# LIPF Lipase in Macaca mulatta

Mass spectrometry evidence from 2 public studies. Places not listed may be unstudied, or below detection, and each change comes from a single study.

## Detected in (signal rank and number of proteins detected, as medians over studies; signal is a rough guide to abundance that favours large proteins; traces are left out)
- stomach [#64 of 6600 (1 study)]

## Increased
- albumin-depleted amniotic fluid from pregnant rhesus macaques | gestation day 110 vs day 85 | 2.6x (n=7)
- albumin-depleted amniotic fluid from pregnant rhesus macaques | gestation day 135 vs day 85 | 3x (n=7)